## Gallus gallus PDLIM5 Uncharacterized protein

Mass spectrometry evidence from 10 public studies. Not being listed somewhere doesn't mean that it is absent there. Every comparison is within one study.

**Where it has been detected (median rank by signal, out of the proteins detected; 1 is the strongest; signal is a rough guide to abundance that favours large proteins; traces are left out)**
- embryonic fibroblasts	rank 82 of 2300 (1 study)
- breast muscle	rank 110 of 840 (2 studies, 44 to 180)
- bursa of Fabricius (Gallus gallus with Reticuloendotheliosis virus)	rank 1300 of 5600 (1 study)
- liver	rank 1300 of 5300 (1 study)
- chondrogenic micromass culture	rank 1700 of 5900 (1 study)
- brain	rank 3000 of 6300 (1 study)
- midbrain	rank 3300 of 5800 (1 study)

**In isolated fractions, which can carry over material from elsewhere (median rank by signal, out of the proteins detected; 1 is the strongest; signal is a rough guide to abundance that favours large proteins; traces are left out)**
- pectoralis major muscle, sarcoplasmic reticulum	rank 160 of 1700 (1 study)

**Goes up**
- day 15 vs day 1 of chondrogenic culture, in chondrogenic micromass cultures from chicken embryonic limb bud chondroprogenitor cells: 13× (n=3)
- day 6 vs day 1 of chondrogenic culture, in chondrogenic micromass cultures from chicken embryonic limb bud chondroprogenitor cells: 6.6× (n=3)

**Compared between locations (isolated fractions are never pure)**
- migrasomes (collagen) vs cell body, in Gallus gallus embryo cells: 2× lower (n=3)
- migrasomes (trypsin) vs cell body, in Gallus gallus embryo cells: 2.3× lower (n=2)